Central Pacific Ocean plankton, 3–51 µm size fraction, station 5 at 200 m depth: proteins detected

Large-volume in situ pumps filtered hundreds of liters of seawater along a meridional transect running from nitrogen-poor subtropical waters to the equatorial upwelling of the central Pacific. The 3–51 µm filter fraction mostly holds single-celled eukaryotes such as dinoflagellates, diatoms and haptophytes, along with bacteria attached to particles. Proteins from this fraction were extracted from the filter and identified by matching spectra to protein sequences predicted from a plankton metatranscriptome. Each identification reflects the closest known homolog, so the gene names and species labels are approximate.

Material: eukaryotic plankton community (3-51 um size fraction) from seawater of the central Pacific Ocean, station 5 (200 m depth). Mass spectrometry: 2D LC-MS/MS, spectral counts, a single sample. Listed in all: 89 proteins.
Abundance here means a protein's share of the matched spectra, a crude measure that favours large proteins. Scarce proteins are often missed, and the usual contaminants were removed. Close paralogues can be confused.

Rank	Id	Protein name	Matched species	Amount (%)
1	TUBB1	Tubulin beta chain	Stylonychia lemnae	18
2	ECRASSUSDP1_LOCUS9342	Tubulin alpha chain	Euplotes crassus	11
3	CYME_CMN166C	Histone H4	Cyanidioschyzon merolae	9.6
4	CCMP2556_LOCUS39018	ATP synthase subunit beta	Durusdinium trenchii	4.8
5	SCF082_LOCUS49521	Tubulin alpha chain	Durusdinium trenchii	3.7
6	CCMP2556_LOCUS33140	Tubulin beta chain	Durusdinium trenchii	3.3
7	P20365	Tubulin beta chain	Euplotes crassus	2.8
8	CCMP2556_LOCUS38103	Tubulin alpha chain	Durusdinium trenchii	2.7
9	H4-I	Histone H4	Gallus gallus	2.3
10	P62791	Histone H4	Stylonychia lemnae	2.2
11	P20802	Tubulin beta chain	Achlya klebsiana	2
12	H2AFZ	Histone H2A.Z	Gallus gallus	1.9
13	Contig4879.g5215	ATP synthase subunit beta	Stylonychia lemnae	1.7
14	ACTB	Actin, cytoplasmic 1	Gallus gallus	1.7
15	H2B1	Histone H2B	Euplotes crassus	1.6
16	mpeA	C-phycoerythrin class 2 subunit alpha	Synechococcus sp.	1.3
17	CCMP2556_LOCUS8294	Uncharacterized protein	Durusdinium trenchii	1
18	mpeB	C-phycoerythrin class 2 subunit beta	Parasynechococcus marenigrum	1
19	psbA	Photosystem II protein D1	Arabidopsis thaliana	0.99
20	A0A7M7HHI9	Tubulin beta chain	Strongylocentrotus purpuratus	0.95
21	SCF082_LOCUS41076	Mitochondrial (ATP synthase F1 subunit alpha)	Durusdinium trenchii	0.9
22	SCF082_LOCUS43009	Fumarate reductase (FRDS) (FAD-dependent oxidoreductase) (NADH-dependent fumarate reductase)	Durusdinium trenchii	0.82
23	groL	Chaperonin GroEL	Myxococcus xanthus	0.73
24	SYNW0587	DNA binding protein HU	Parasynechococcus marenigrum	0.73
25	STCU_03227	Tubulin beta chain	Strigomonas culicis	0.73
26	ACHHYP_09926	Tubulin alpha chain	Achlya hypogyna	0.6
27	CCMP2556_LOCUS22701	proline--tRNA ligase	Durusdinium trenchii	0.6
28	Contig19510.g20681	Sperm-associated antigen 6	Stylonychia lemnae	0.56
29	SCF082_LOCUS19699	Calmodulin	Durusdinium trenchii	0.56
30	ATP5F1B	ATP synthase F(1) complex catalytic subunit beta, mitochondrial	Gallus gallus	0.56
31	SCF082_LOCUS11930	S-adenosylmethionine synthase	Durusdinium trenchii	0.56
32	atpB	ATP synthase subunit beta, chloroplastic	Arabidopsis thaliana	0.56
33	CCMP2556_LOCUS39902	Tubulin beta chain	Durusdinium trenchii	0.52
34	At5g08670	ATP synthase subunit beta-1, mitochondrial	Arabidopsis thaliana	0.52
35	P16886	Late histone H2A.L3	Strongylocentrotus purpuratus	0.52
36	TUBA3E	Tubulin alpha chain	Gallus gallus	0.52
37	SCF082_LOCUS26108	Endoplasmin homolog (Glucose-regulated protein 94 homolog) (GRP-94 homolog) (Heat shock protein 90-7) (AtHSP90.7) (AtHsp90-7) (Protein SHEPHERD)	Durusdinium trenchii	0.52
38	P07304	Tubulin alpha-1 chain	Stylonychia lemnae	0.47
39	SCF082_LOCUS44015	Ras-related protein ORAB-1	Durusdinium trenchii	0.43
40	CCMP2556_LOCUS1723	Succinate dehydrogenase [ubiquinone] flavoprotein subunit, mitochondrial	Durusdinium trenchii	0.43
41	Contig7133.g353	CFA20 domain-containing protein	Stylonychia lemnae	0.43
42	tuf	Elongation factor Tu	Parasynechococcus marenigrum	0.43
43	atpD	ATP synthase subunit beta	Parasynechococcus marenigrum	0.39
44	CARN2_2983	Extracellular solute-binding protein, family 1	mine drainage	0.39
45	groEL1	Chaperonin GroEL 1	Parasynechococcus marenigrum	0.39
46	CCMP2556_LOCUS41727	Histidine kinase/HSP90-like ATPase domain-containing protein	Durusdinium trenchii	0.34
47	CCMP2556_LOCUS42451	phosphopyruvate hydratase	Durusdinium trenchii	0.34
48	atpD_6	ATP synthase subunit beta	mine drainage	0.34
49	SCF082_LOCUS26041	V-type proton ATPase subunit B (V-ATPase subunit B) (Vacuolar proton pump subunit B)	Durusdinium trenchii	0.34
50	CCMP2556_LOCUS34149	C2 domain-containing protein	Durusdinium trenchii	0.34
51	A0ABP0R9X7	Tr-type G domain-containing protein	Durusdinium trenchii	0.3
52	B1B_10161	Translation elongation factor Tu	mine drainage	0.3
53	TUBA2	Tubulin alpha-2 chain	Arabidopsis thaliana	0.3
54	CYME_CMH197C	ATP synthase subunit beta	Cyanidioschyzon merolae	0.3
55	CCMP2556_LOCUS24215	Polyadenylate-binding protein	Durusdinium trenchii	0.3
56	P09206	Tubulin beta-3 chain	Gallus gallus	0.3
57	rpoC_1	DNA-directed RNA polymerase	mine drainage	0.3
58	tufA_9	Elongation factor Tu	mine drainage	0.3
59	SCF082_LOCUS6802	Alpha-ketoglutarate-dependent dioxygenase alkB-like 3	Durusdinium trenchii	0.3
60	P09644	Tubulin alpha-5 chain	Gallus gallus	0.26
61	ACHHYP_03090	RNA helicase	Achlya hypogyna	0.26
62	cpeA	C-phycoerythrin class 1 subunit alpha	Synechococcus sp.	0.26
63	SCF082_LOCUS50284	H(+)-transporting two-sector ATPase	Durusdinium trenchii	0.26
64	groL_11	60 kDa chaperonin	mine drainage	0.26
65	atpD_9	ATP synthase subunit beta	mine drainage	0.26
66	SCF082_LOCUS48024	Histone H2B	Durusdinium trenchii	0.22
67	cpeB	C-phycoerythrin class I beta chain	Parasynechococcus marenigrum	0.22
68	CCMP2556_LOCUS34148	Small ribosomal subunit protein uS7 domain-containing protein	Durusdinium trenchii	0.22
69	ATP5F1AW	ATP synthase subunit alpha	Gallus gallus	0.22
70	ECRASSUSDP1_LOCUS8335	ATP synthase subunit beta	Euplotes crassus	0.22
71	STCU_07507	Heat shock 70kDa protein 5	Strigomonas culicis	0.22
72	A1	Elongation factor 1-alpha 1	Arabidopsis thaliana	0.22
73	psbD	Photosystem II D2 protein	Arabidopsis thaliana	0.22
74	ACHHYP_07943	Histone H2B	Achlya hypogyna	0.17
75	H3-3	Histone H3-3	Stylonychia lemnae	0.17
76	B1B_01682	F0F1 ATP synthase subunit beta	mine drainage	0.17
77	STCU_06242	Tubulin alpha chain	Strigomonas culicis	0.17
78	B1B_10304	Chaperonin GroL	mine drainage	0.17
79	SCF082_LOCUS16564	Actin-22	Durusdinium trenchii	0.17
80	STCU_08994	ATP synthase subunit beta	Strigomonas culicis	0.13
81	Contig9960.g10643	ATP synthase subunit alpha	Stylonychia lemnae	0.13
82	Contig11137.g566	Ubiquitin-like domain-containing protein	Stylonychia lemnae	0.13
83	SCF082_LOCUS23554	26S proteasome regulatory subunit 10B (26S proteasome AAA-ATPase subunit RPT4) (Conserved ATPase domain protein 44) (CADp44) (Proteasome 26S subunit ATPase 6) (Proteasome subunit p42)	Durusdinium trenchii	0.13
84	HSP70-18	Heat shock 70 kDa protein 18	Arabidopsis thaliana	0.13
85	SCF082_LOCUS9560	Cell division cycle protein 48 homolog (Valosin-containing protein homolog) (VCP)	Durusdinium trenchii	0.13
86	A0A7M7RAZ9	ADP-ribosylation factor	Strongylocentrotus purpuratus	0.13
87	CCMP2556_LOCUS26199	Uncharacterized protein	Durusdinium trenchii	0.13
88	CCMP2556_LOCUS13205	ADP-ribosylation factor	Durusdinium trenchii	0.13
89	CCMP2556_LOCUS9745	Sm domain-containing protein	Durusdinium trenchii	0.13

Cytoskeletal tubulins, histones and mitochondrial and chloroplast ATP synthase subunits rank highest, as expected for a community of eukaryotic protists. Phycoerythrin subunits, photosystem II D1 and a DNA-binding HU protein point to Synechococcus-type cyanobacteria caught in this size fraction, possibly on particles or inside grazers. Gene names from distant organisms such as human or Arabidopsis are best matches to highly conserved proteins and do not mean those organisms were present. Values are each protein's share of the sample's spectral counts, not absolute amounts.